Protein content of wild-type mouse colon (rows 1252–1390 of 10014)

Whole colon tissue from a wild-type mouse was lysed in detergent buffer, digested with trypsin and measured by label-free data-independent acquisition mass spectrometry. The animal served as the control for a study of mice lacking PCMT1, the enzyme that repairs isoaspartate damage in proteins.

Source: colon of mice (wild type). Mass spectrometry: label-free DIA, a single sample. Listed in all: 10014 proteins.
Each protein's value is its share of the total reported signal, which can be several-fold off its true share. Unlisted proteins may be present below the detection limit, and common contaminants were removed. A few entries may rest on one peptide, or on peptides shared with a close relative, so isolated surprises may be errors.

1252. Nucleobindin-2 (Nucb2) [140 ppm]
1253. Golgi resident protein GCP60 (Acbd3) [140 ppm]
1254. SUMO-activating enzyme subunit 2 (Uba2) [140 ppm]
1255. Peripherin (Prph) [140 ppm]
1256. OCIA domain-containing protein 2 (Ociad2) [140 ppm]
1257. 1-phosphatidylinositol 4,5-bisphosphate phosphodiesterase beta-3 (Plcb3) [140 ppm]
1258. Coiled-coil domain-containing protein 42 (Ccdc42) [140 ppm]
1259. c-Myc-binding protein (Mycbp) [140 ppm]
1260. Synaptobrevin homolog YKT6 (Ykt6) [140 ppm]
1261. Succinate dehydrogenase [ubiquinone] cytochrome b small subunit, mitochondrial (Sdhd) [140 ppm]
1262. Glutaminase kidney isoform, mitochondrial (Gls) [140 ppm]
1263. Beta-2-glycoprotein 1 (Apoh) [140 ppm]
1264. Reticulocalbin-1 (Rcn1) [140 ppm]
1265. E3 ubiquitin-protein ligase PPP1R11 (Ppp1r11) [140 ppm]
1266. Eukaryotic translation initiation factor 1A, X-chromosomal (Eif1ax) [140 ppm]
1267. Copine-3 (Cpne3) [140 ppm]
1268. Electron transfer flavoprotein subunit beta (Etfb) [140 ppm]
1269. 5'(3')-deoxyribonucleotidase, cytosolic type (Nt5c) [140 ppm]
1270. ATP-binding cassette sub-family F member 1 (Abcf1) [140 ppm]
1271. E3 SUMO-protein ligase RanBP2 (Ranbp2) [140 ppm]
1272. Glutamate--cysteine ligase regulatory subunit (Gclm) [140 ppm]
1273. rRNA 2'-O-methyltransferase fibrillarin (Fbl) [140 ppm]
1274. Normal mucosa of esophagus-specific gene 1 protein (Nmes1) [140 ppm]
1275. Protein kish-A (Tmem167a) [140 ppm]
1276. Small ribosomal subunit protein mS39 (Ptcd3) [140 ppm]
1277. NAD(P) transhydrogenase, mitochondrial (Nnt) [140 ppm]
1278. Tubulin-specific chaperone A (Tbca) [140 ppm]
1279. Heterogeneous nuclear ribonucleoprotein D-like (Hnrnpdl) [140 ppm]
1280. Ras-related protein Rab-3D (Rab3d) [140 ppm]
1281. Eukaryotic translation initiation factor 2A (Eif2a) [130 ppm]
1282. Sterol carrier protein 2 (Scp2) [130 ppm]
1283. Signal peptidase complex catalytic subunit SEC11C (Sec11c) [130 ppm]
1284. Glutathione S-transferase A4 (Gsta4) [130 ppm]
1285. Isocitrate dehydrogenase [NAD] subunit gamma 1, mitochondrial (Idh3g) [130 ppm]
1286. Protein Niban 2 (Niban2) [130 ppm]
1287. Caspase-7 (Casp7) [130 ppm]
1288. Transmembrane protein 214 (Tmem214) [130 ppm]
1289. Serine/threonine-protein phosphatase 2A catalytic subunit alpha isoform (Ppp2ca) [130 ppm]
1290. Casein kinase II subunit beta (Csnk2b) [130 ppm]
1291. Apolipoprotein A-IV (Apoa4) [130 ppm]
1292. Adipocyte plasma membrane-associated protein (Apmap) [130 ppm]
1293. Rap1 GTPase-GDP dissociation stimulator 1 (Rap1gds1) [130 ppm]
1294. Amino acid transporter heavy chain SLC3A2 (Slc3a2) [130 ppm]
1295. Microtubule-associated protein 4 (Map4) [130 ppm]
1296. Sideroflexin-1 (Sfxn1) [130 ppm]
1297. Peptidyl-tRNA hydrolase 2, mitochondrial (Ptrh2) [130 ppm]
1298. Cytochrome c oxidase subunit 3 (mt-Co3) [130 ppm]
1299. UBX domain-containing protein 1 (Ubxn1) [130 ppm]
1300. GRB10-interacting GYF protein 1 (Gigyf1) [130 ppm]
1301. Charged multivesicular body protein 2a (Chmp2a) [130 ppm]
1302. Signal recognition particle 9 kDa protein (Srp9) [130 ppm]
1303. Four and a half LIM domains protein 1 (Fhl1) [130 ppm]
1304. Arsenite methyltransferase (As3mt) [130 ppm]
1305. Selenoprotein F (Selenof) [130 ppm]
1306. Ras GTPase-activating protein 2 (Rasa2) [130 ppm]
1307. H-2 class II histocompatibility antigen, A beta chain (H2-Ab1) [130 ppm]
1308. Glucose-6-phosphate 1-dehydrogenase X (G6pdx) [130 ppm]
1309. Interleukin enhancer-binding factor 3 (Ilf3) [130 ppm]
1310. Regulator of chromosome condensation (Rcc1) [130 ppm]
1311. Matrix Gla protein (Mgp) [130 ppm]
1312. Multifunctional protein CAD (Cad) [130 ppm]
1313. Calcineurin subunit B type 1 (Ppp3r1) [130 ppm]
1314. RNA-binding protein 14 (Rbm14) [130 ppm]
1315. Clathrin coat assembly protein AP180 (Snap91) [130 ppm]
1316. Methionine--tRNA ligase, cytoplasmic (Mars1) [130 ppm]
1317. Supervillin (Svil) [130 ppm]
1318. RNA-binding protein with multiple splicing (Rbpms) [130 ppm]
1319. Cytoplasmic FMR1-interacting protein 1 (Cyfip1) [130 ppm]
1320. Tubulin-folding cofactor B (Tbcb) [130 ppm]
1321. Fatty acid-binding protein 5 (Fabp5) [130 ppm]
1322. Desmoglein-2 (Dsg2) [130 ppm]
1323. Aspartate aminotransferase, cytoplasmic (Got1) [130 ppm]
1324. Pyrroline-5-carboxylate reductase 1, mitochondrial (Pycr1) [130 ppm]
1325. Thioredoxin domain-containing protein 12 (Txndc12) [130 ppm]
1326. ATP-binding cassette sub-family F member 2 (Abcf2) [130 ppm]
1327. Actin-related protein 2/3 complex subunit 5 (Arpc5) [130 ppm]
1328. KN motif and ankyrin repeat domain-containing protein 2 (Kank2) [130 ppm]
1329. Chromodomain-helicase-DNA-binding protein 4 (Chd4) [130 ppm]
1330. Ras-related protein Rab-14 (Rab14) [130 ppm]
1331. Transportin-1 (Tnpo1) [130 ppm]
1332. Signal recognition particle 14 kDa protein (Srp14) [130 ppm]
1333. FERM, ARHGEF and pleckstrin domain-containing protein 1 (Farp1) [130 ppm]
1334. Glutathione S-transferase theta-3 (Gstt3) [130 ppm]
1335. Methionine aminopeptidase 1 (Metap1) [130 ppm]
1336. Ras GTPase-activating-like protein IQGAP2 (Iqgap2) [130 ppm]
1337. Biglycan (Bgn) [130 ppm]
1338. Copine-1 (Cpne1) [130 ppm]
1339. DNA (cytosine-5)-methyltransferase 1 (Dnmt1) [130 ppm]
1340. Retinal dehydrogenase 2 (Aldh1a2) [130 ppm]
1341. Fructose-1,6-bisphosphatase isozyme 2 (Fbp2) [130 ppm]
1342. Small nuclear ribonucleoprotein Sm D3 (Snrpd3) [130 ppm]
1343. Nck-associated protein 1 (Nckap1) [130 ppm]
1344. BOS complex subunit NCLN (Ncln) [130 ppm]
1345. EH domain-containing protein 1 (Ehd1) [130 ppm]
1346. Lysosome membrane protein 2 (Scarb2) [130 ppm]
1347. E3 ubiquitin-protein ligase RNF213 (Rnf213) [130 ppm]
1348. Surfeit locus protein 4 (Surf4) [130 ppm]
1349. Insulin-degrading enzyme (Ide) [130 ppm]
1350. Phosphoserine aminotransferase (Psat1) [130 ppm]
1351. Inosine triphosphate pyrophosphatase (Itpa) [130 ppm]
1352. Small ribosomal subunit protein mS31 (Mrps31) [130 ppm]
1353. Histone-binding protein RBBP4 (Rbbp4) [130 ppm]
1354. Ribosomal protein S6 kinase alpha-1 (Rps6ka1) [130 ppm]
1355. Nucleolar and coiled-body phosphoprotein 1 (Nolc1) [130 ppm]
1356. Chromodomain-helicase-DNA-binding protein 5 (Chd5) [130 ppm]
1357. U1 small nuclear ribonucleoprotein A (Snrpa) [130 ppm]
1358. Arpin (Arpin) [130 ppm]
1359. Galactoside alpha-(1,2)-fucosyltransferase 2 (Fut2) [130 ppm]
1360. Deoxyuridine 5'-triphosphate nucleotidohydrolase (Dut) [130 ppm]
1361. Small ribosomal subunit protein uS15m (Mrps15) [130 ppm]
1362. DnaJ homolog subfamily A member 2 (Dnaja2) [130 ppm]
1363. Protein S100-A14 (S100a14) [120 ppm]
1364. PDZ and LIM domain protein 5 (Pdlim5) [120 ppm]
1365. Cleavage and polyadenylation specificity factor subunit 6 (Cpsf6) [120 ppm]
1366. Serine/threonine-protein kinase 24 (Stk24) [120 ppm]
1367. Carboxylesterase 1C (Ces1c) [120 ppm]
1368. Autophagy protein 5 (Atg5) [120 ppm]
1369. Guanine nucleotide-binding protein G(o) subunit alpha (Gnao1) [120 ppm]
1370. Integrin alpha-6 (Itga6) [120 ppm]
1371. PSME3-interacting protein (Psme3ip1) [120 ppm]
1372. 26S proteasome non-ATPase regulatory subunit 5 (Psmd5) [120 ppm]
1373. Phosphoenolpyruvate carboxykinase [GTP], mitochondrial (Pck2) [120 ppm]
1374. 26S proteasome non-ATPase regulatory subunit 14 (Psmd14) [120 ppm]
1375. Serpin B5 (Serpinb5) [120 ppm]
1376. GTP:AMP phosphotransferase AK3, mitochondrial (Ak3) [120 ppm]
1377. Ubiquitin-conjugating enzyme E2 H (Ube2h) [120 ppm]
1378. Transmembrane emp24 domain-containing protein 4 (Tmed4) [120 ppm]
1379. Microfibril-associated glycoprotein 4 (Mfap4) [120 ppm]
1380. Serine protease inhibitor A3M (Serpina3m) [120 ppm]
1381. RNA-binding protein 8A (Rbm8a) [120 ppm]
1382. NADPH--cytochrome P450 reductase (Por) [120 ppm]
1383. Tyrosine-protein kinase Yes (Yes1) [120 ppm]
1384. Protein PRRC1 (Prrc1) [120 ppm]
1385. Presequence protease, mitochondrial (Pitrm1) [120 ppm]
1386. Small ribosomal subunit protein mS27 (Mrps27) [120 ppm]
1387. Vacuolar protein sorting-associated protein 37A (Vps37a) [120 ppm]
1388. Mitochondrial import receptor subunit TOM22 homolog (Tomm22) [120 ppm]
1389. Alpha-1-antitrypsin 1-1 (Serpina1a) [120 ppm]
1390. Transmembrane protein 43 (Tmem43) [120 ppm]